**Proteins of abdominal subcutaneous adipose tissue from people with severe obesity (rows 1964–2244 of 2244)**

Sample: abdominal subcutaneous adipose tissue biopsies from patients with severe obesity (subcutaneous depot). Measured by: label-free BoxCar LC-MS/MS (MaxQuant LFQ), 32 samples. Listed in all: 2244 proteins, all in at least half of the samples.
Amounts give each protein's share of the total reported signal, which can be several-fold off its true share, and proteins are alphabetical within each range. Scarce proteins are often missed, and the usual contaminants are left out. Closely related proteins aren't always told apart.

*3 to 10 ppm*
* Acyl-CoA dehydrogenase family member 11 (ACAD11)
* Golgi resident protein GCP60 (ACBD3)
* Actin-related protein 10 (ACTR10)
* Double-stranded RNA-specific adenosine deaminase (ADAR)
* AMP deaminase 2 (AMPD2)
* Rho guanine nucleotide exchange factor 1 (ARHGEF1)
* Probable bifunctional dTTP/UTP pyrophosphatase/methyltransferase protein (ASMTL)
* HLA class II histocompatibility antigen gamma chain (CD74)
* Protein CDV3 homolog (CDV3)
* Cysteine and histidine-rich domain-containing protein 1 (CHORDC1)
* Cullin-2 (CUL2)
* Cullin-3 (CUL3)
* Probable ATP-dependent RNA helicase DDX5 (DDX5)
* Dehydrogenase/reductase SDR family member 4 (DHRS4)
* Interferon-induced, double-stranded RNA-activated protein kinase (EIF2AK2)
* Translation initiation factor eIF2B subunit delta (EIF2B4)
* Eukaryotic translation initiation factor 3 subunit H (EIF3H)
* Eukaryotic translation initiation factor 3 subunit M (EIF3M)
* Eukaryotic translation initiation factor 4 gamma 2 (EIF4G2)
* Epidermal growth factor receptor kinase substrate 8 (EPS8)
* ELKS/Rab6-interacting/CAST family member 1 (ERC1)
* Ras GTPase-activating protein-binding protein 2 (G3BP2)
* Gem-associated protein 5 (GEMIN5)
* Alanine aminotransferase 1 (GPT)
* Guanylate kinase (GUK1)
* Endoribonuclease LACTB2 (LACTB2)
* Ragulator complex protein LAMTOR3 (LAMTOR3)
* LRP chaperone MESD (MESD)
* Transport and Golgi organization protein 1 homolog (MIA3)
* Methylthioribose-1-phosphate isomerase (MRI1)
* Serine/threonine-protein kinase Nek9 (NEK9)
* Nucleolar protein 3 (NOL3)
* Nuclear protein localization protein 4 homolog (NPLOC4)
* Oxysterol-binding protein-related protein 8 (OSBPL8)
* Protein kinase C and casein kinase substrate in neurons protein 2 (PACSIN2)
* Platelet-activating factor acetylhydrolase IB subunit alpha1 (PAFAH1B3)
* [Pyruvate dehydrogenase [acetyl-transferring]]-phosphatase 1, mitochondrial (PDP1)
* Phosphatidylinositol 4-kinase alpha (PI4KA)
* Phospholipase A-2-activating protein (PLAA)
* Protein O-glucosyltransferase 3 (POGLUT3)
* Receptor-type tyrosine-protein phosphatase C (PTPRC)
* Transcriptional regulator protein Pur-beta (PURB)
* Pyrroline-5-carboxylate reductase 3 (PYCR3)
* Queuosine 5'-phosphate N-glycosylase/hydrolase (QNG1)
* Ras-related protein Rab-32 (RAB32)
* Ras-related protein Rab-9A (RAB9A)
* SEC23-interacting protein (SEC23IP)
* Sorting nexin-12 (SNX12)
* Protein SGT1 homolog (SUGT1)
* Transforming acidic coiled-coil-containing protein 2 (TACC2)
* Transforming growth factor beta-1-induced transcript 1 protein (TGFB1I1)
* Mitochondrial import inner membrane translocase subunit TIM44 (TIMM44)
* Mitochondrial import inner membrane translocase subunit TIM50 (TIMM50)
* Transmembrane protein 245 (TMEM245)
* Protein disulfide-isomerase TMX3 (TMX3)
* Tensin-3 (TNS3)
* Mitochondrial import receptor subunit TOM40 homolog (TOMM40)
* DNA topoisomerase 2-beta (TOP2B)
* Torsin-1A-interacting protein 1 (TOR1AIP1)
* Tubulin gamma-1 chain (TUBG1/TUBG2)
* U2 snRNP-associated SURP motif-containing protein (U2SURP)
* Ubiquitin recognition factor in ER-associated degradation protein 1 (UFD1)
* Ubiquitin carboxyl-terminal hydrolase 47 (USP47)
* Vacuolar protein sorting-associated protein 45 (VPS45)
* Methylosome protein WDR77 (WDR77)

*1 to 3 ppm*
* Phospholipid-transporting ATPase ABCA1 (ABCA1)
* Multidrug resistance-associated protein 1 (ABCC1)
* ATP-binding cassette sub-family D member 2 (ABCD2)
* Palmitoyl-protein thioesterase ABHD10, mitochondrial (ABHD10)
* Phosphatidylserine lipase ABHD16A (ABHD16A)
* Isobutyryl-CoA dehydrogenase, mitochondrial (ACAD8)
* Adenylate cyclase type 6 (ADCY6)
* Hydroxyacid-oxoacid transhydrogenase, mitochondrial (ADHFE1)
* Alpha-2A adrenergic receptor (ADRA2A)
* Afadin (AFDN)
* Arf-GAP domain and FG repeat-containing protein 1 (AGFG1)
* Acylglycerol kinase, mitochondrial (AGK)
* Anoctamin-10 (ANO10)
* Anthrax toxin receptor 2 (ANTXR2)
* Amyloid beta precursor like protein 2 (APLP2)
* Rho GTPase-activating protein 17 (ARHGAP17)
* Rho guanine nucleotide exchange factor 17 (ARHGEF17)
* Rho guanine nucleotide exchange factor 40 (ARHGEF40)
* Rho guanine nucleotide exchange factor 6 (ARHGEF6)
* Armadillo repeat-containing protein 1 (ARMC1)
* Aspartoacylase (ASPA)
* ATPase family AAA domain-containing protein 3A (ATAD3A)
* Endoplasmic reticulum transmembrane helix translocase (ATP13A1)
* ATP synthase peripheral stalk subunit F6, mitochondrial (ATP5PF)
* 2-oxoisovalerate dehydrogenase subunit alpha, mitochondrial (BCKDHA)
* Calcyclin-binding protein (CACYBP)
* Cell adhesion molecule 3 (CADM3)
* Calpain-7 (CAPN7)
* Cell division cycle and apoptosis regulator protein 1 (CCAR1)
* CDK5 regulatory subunit-associated protein 3 (CDK5RAP3)
* Chromodomain-helicase-DNA-binding protein 4 (CHD4)
* Chitinase domain-containing protein 1 (CHID1)
* Cytoskeleton-associated protein 5 (CKAP5)
* Creatine kinase S-type, mitochondrial (CKMT2)
* Chloride intracellular channel protein 2 (CLIC2)
* Clathrin interactor 1 (CLINT1)
* Putative lipid scramblase CLPTM1 (CLPTM1)
* COMM domain-containing protein 1 (COMMD1)
* Coatomer subunit zeta-1 (COPZ1)
* 2-methoxy-6-polyprenyl-1,4-benzoquinol methylase, mitochondrial (COQ5)
* Coronin-2B (CORO2B)
* Copine-2 (CPNE2)
* Cysteine sulfinic acid decarboxylase (CSAD)
* Cullin-1 (CUL1)
* Cullin-4A (CUL4A)
* Cullin-5 (CUL5)
* m7GpppX diphosphatase (DCPS)
* DCN1-like protein 3 (DCUN1D3)
* DDRGK domain-containing protein 1 (DDRGK1)
* Derlin-1 (DERL1)
* Diacylglycerol O-acyltransferase 1 (DGAT1)
* ATP-dependent RNA helicase DHX15 (DHX15)
* DmX-like protein 1 (DMXL1)
* Developmentally-regulated GTP-binding protein 2 (DRG2)
* Dynein light chain Tctex-type 1 (DYNLT1)
* Enhancer of mRNA-decapping protein 4 (EDC4)
* Ephrin-B1 (EFNB1)
* EH domain-binding protein 1-like protein 1 (EHBP1L1)
* Eukaryotic translation initiation factor 3 subunit G (EIF3G)
* Eukaryotic translation initiation factor 3 subunit J (EIF3J)
* Eukaryotic translation initiation factor 3 subunit K (EIF3K)
* ER membrane protein complex subunit 2 (EMC2)
* ER membrane protein complex subunit 3 (EMC3)
* Enolase-phosphatase E1 (ENOPH1)
* Epsin-1 (EPN1)
* Exocyst complex component 7 (EXOC7)
* FAS-associated factor 2 (FAF2)
* F-box/LRR-repeat protein 20 (FBXL20)
* Peptidyl-prolyl cis-trans isomerase FKBP8 (FKBP8)
* FAD synthase (FLAD1)
* FYVE and coiled-coil domain-containing protein 1 (FYCO1)
* Galactose mutarotase (GALM)
* ARF GTPase-activating protein GIT2 (GIT2)
* Glutaminase kidney isoform, mitochondrial (GLS)
* Mannose-1-phosphate guanylyltransferase catalytic subunit beta (GMPPB)
* GMP reductase 2 (GMPR2)
* Golgin subfamily A member 2 (GOLGA2)
* General transcription factor II-I (GTF2I)
* Beta-glucuronidase (GUSB)
* Haloacid dehalogenase-like hydrolase domain-containing protein 3 (HDHD3)
* Haloacid dehalogenase-like hydrolase domain-containing 5 (HDHD5)
* E3 ubiquitin-protein ligase HECTD1 (HECTD1)
* HLA class I histocompatibility antigen, alpha chain F (HLA-F)
* Signal peptide peptidase (HM13)
* Insulin-degrading enzyme (IDE)
* Importin-9 (IPO9)
* Integrin alpha-M (ITGAM)
* Sickle tail protein homolog (KIAA1217)
* Kelch-like protein 31 (KLHL31)
* Neutrophil gelatinase-associated lipocalin (LCN2)
* Probable D-lactate dehydrogenase, mitochondrial (LDHD)
* Inner nuclear membrane protein Man1 (LEMD3)
* Galectin-12 (LGALS12)
* Alpha-mannosidase 2C1 (MAN2C1)
* Mesencephalic astrocyte-derived neurotrophic factor (MANF)
* Lactadherin (MFGE8)
* Mitofusin-1 (MFN1)
* Protein MMP24OS (MMP24OS)
* Methylmalonyl-CoA mutase, mitochondrial (MMUT)
* Small ribosomal subunit protein uS7m (MRPS7)
* NADH-ubiquinone oxidoreductase chain 5 (MT-ND5)
* Translation initiation factor IF-2, mitochondrial (MTIF2)
* Myotubularin-related protein 12 (MTMR12)
* Metaxin-1 (MTX1)
* NBAS subunit of NRZ tethering complex (NBAS)
* F-box only protein 50 (NCCRP1)
* Nicastrin (NCSTN)
* NADH dehydrogenase [ubiquinone] 1 beta subcomplex subunit 8, mitochondrial (NDUFB8)
* Cysteine desulfurase (NFS1)
* Neurogenic locus notch homolog protein 2 (NOTCH2)
* Sterol-4-alpha-carboxylate 3-dehydrogenase, decarboxylating (NSDHL)
* Nucleobindin-2 (NUCB2)
* Nuclear pore complex protein Nup155 (NUP155)
* Nuclear pore complex protein Nup160 (NUP160)
* Nucleoporin NUP188 (NUP188)
* Nuclear pore complex protein Nup214 (NUP214)
* Protein odr-4 homolog (ODR4)
* Protein O-GlcNAcase (OGA)
* Protein OS-9 (OS9)
* Protein PALS2 (PALS2)
* 4'-phosphopantetheine phosphatase (PANK4)
* Bifunctional 3'-phosphoadenosine 5'-phosphosulfate synthase 1 (PAPSS1)
* 2',5'-phosphodiesterase 12 (PDE12)
* [Pyruvate dehydrogenase (acetyl-transferring)] kinase isozyme 2, mitochondrial (PDK2)
* Glycerol-3-phosphate phosphatase (PGP)
* Phosphorylase b kinase regulatory subunit alpha, liver isoform (PHKA2)
* Piezo-type mechanosensitive ion channel component 1 (PIEZO1)
* GPI-anchor transamidase (PIGK)
* GPI-anchor transamidase component PIGS (PIGS)
* Phosphatidylinositol 5-phosphate 4-kinase type-2 alpha (PIP4K2A)
* 1-phosphatidylinositol 4,5-bisphosphate phosphodiesterase delta-3 (PLCD3)
* Plexin-D1 (PLXND1)
* Protein phosphatase 1 regulatory subunit 1B (PPP1R1B)
* Serine/threonine-protein phosphatase 2A 56 kDa regulatory subunit alpha isoform (PPP2R5A)
* Serine/threonine-protein phosphatase 2A 56 kDa regulatory subunit delta isoform (PPP2R5D)
* Serine/threonine-protein phosphatase 5 (PPP5C)
* 5'-AMP-activated protein kinase subunit gamma-1 (PRKAG1)
* Protein arginine N-methyltransferase 1 (PRMT1)
* Pre-mRNA-processing factor 6 (PRPF6)
* Phosphoribosyl pyrophosphate synthase-associated protein 2 (PRPSAP2)
* 26S proteasome non-ATPase regulatory subunit 10 (PSMD10)
* Tyrosine-protein phosphatase non-receptor type 23 (PTPN23)
* Poly(U)-binding-splicing factor PUF60 (PUF60)
* Ras-related protein Rab-22A (RAB22A)
* Rab3 GTPase-activating protein catalytic subunit (RAB3GAP1)
* Rab GTPase-binding effector protein 1 (RABEP1)
* Ran GTPase-activating protein 1 (RANGAP1)
* Mitochondrial Rho GTPase 2 (RHOT2)
* Replication protein A 70 kDa DNA-binding subunit (RPA1)
* Small ribosomal subunit protein uS19 (RPS15)
* RNA 3'-terminal phosphate cyclase (RTCA)
* Scaffold attachment factor B1 (SAFB)
* Spliceosome associated factor 3, U4/U6 recycling protein (SART3)
* Protein transport protein Sec16A (SEC16A)
* Superkiller complex protein 3 (SKIC3)
* S-phase kinase-associated protein 1 (SKP1)
* Excitatory amino acid transporter 1 (SLC1A3)
* Electrogenic aspartate/glutamate antiporter SLC25A13, mitochondrial (SLC25A13)
* Structural maintenance of chromosomes protein 1A (SMC1A)
* U1 small nuclear ribonucleoprotein 70 kDa (SNRNP70)
* Sorting nexin-17 (SNX17)
* Sequestosome-1 (SQSTM1)
* Serrate RNA effector molecule homolog (SRRT)
* Translocon-associated protein subunit alpha (SSR1)
* Striatin (STRN)
* FACT complex subunit SPT16 (SUPT16H)
* Switch-associated protein 70 (SWAP70)
* Synaptojanin-2-binding protein (SYNJ2BP)
* E3 ubiquitin-protein ligase synoviolin (SYVN1)
* Translational activator of cytochrome c oxidase 1 (TACO1)
* Antigen peptide transporter 1 (TAP1)
* TBC1 domain family member 4 (TBC1D4)
* Tubulin-specific chaperone D (TBCD)
* Transducin beta-like protein 2 (TBL2)
* Trans-Golgi network integral membrane protein 2 (TGOLN2)
* Triokinase/FMN cyclase (TKFC)
* Transmembrane 9 superfamily member 2 (TM9SF2)
* Transmembrane emp24 domain-containing protein 4 (TMED4)
* Putative divalent cation/proton antiporter TMEM165 (TMEM165)
* Tumor necrosis factor alpha-induced protein 2 (TNFAIP2)
* Transportin-2 (TNPO2)
* Transformer-2 protein homolog beta (TRA2B)
* Heat shock protein 75 kDa, mitochondrial (TRAP1)
* Trafficking protein particle complex subunit 8 (TRAPPC8)
* Thioredoxin reductase 2, mitochondrial (TXNRD2)
* Ubiquitin-associated domain-containing protein 1 (UBAC1)
* Ubiquilin-1 (UBQLN1)
* Ubiquitin carboxyl-terminal hydrolase isozyme L5 (UCHL5)
* Ubiquitin carboxyl-terminal hydrolase 24 (USP24)
* Vacuolar protein sorting-associated protein 11 homolog (VPS11)
* Intermembrane lipid transfer protein VPS13A (VPS13A)
* Vacuolar protein sorting-associated protein 33B (VPS33B)
* VPS35 endosomal protein-sorting factor-like (VPS35L)
* Vacuolar protein sorting-associated protein 41 homolog (VPS41)
* von Willebrand factor A domain-containing protein 5A (VWA5A)
* WASH complex subunit 2A (WASHC2A)
* WD repeat-containing protein 11 (WDR11)
* WD repeat-containing protein 44 (WDR44)
* Tyrosine-protein kinase Yes (YES1)
* Zinc finger CCCH-type antiviral protein 1 (ZC3HAV1)

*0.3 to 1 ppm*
* Actin-like protein 6A (ACTL6A)
* Protein argonaute-3 (AGO3)
* AP-3 complex subunit mu-1 (AP3M1)
* V-type proton ATPase 116 kDa subunit a 1 (ATP6V0A1)
* CAP-Gly domain-containing linker protein 1 (CLIP1)
* Disheveled-associated activator of morphogenesis 1 (DAAM1)
* Aspartate--tRNA ligase, mitochondrial (DARS2)
* 2-oxoadipate dehydrogenase complex component E1 (DHTKD1)
* Inositol 1,4,5-trisphosphate-gated calcium channel ITPR1 (ITPR1)
* Septin-6 (SEPTIN6)
* Plasminogen activator inhibitor 2 (SERPINB2)
* Solute carrier family 12 member 4 (SLC12A4)
* Sphingomyelin phosphodiesterase 2 (SMPD2)
* Alpha-1-syntrophin (SNTA1)

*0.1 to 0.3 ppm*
* Myosin-7 (MYH7/MYH6)
* Plexin-A4 (PLXNA4)